== Tyrosine-protein kinase SYK (SYK), Sus scrofa [Q00655] ==

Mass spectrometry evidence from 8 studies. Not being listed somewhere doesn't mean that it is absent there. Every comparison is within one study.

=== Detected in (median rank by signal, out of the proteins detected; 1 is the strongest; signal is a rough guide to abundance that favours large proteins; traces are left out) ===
  airway leukocytes; no. 680 of 2400 (1 study)
  peripheral blood mononuclear cells; no. 880 of 2800 (1 study)
  lung lower lobe; no. 1900 of 3200 (1 study)
  lung; no. 2300 of 4600 (1 study)
  lung upper lobe; no. 1900 of 2900 (1 study)
  proximal colon; no. 2100 of 3500 (1 study)
  lung; no. 3400 of 6100 (1 study)
  pancreas; no. 3700 of 6000 (1 study)
  pancreatic ductal organoids; no. 5700 of 8300 (1 study)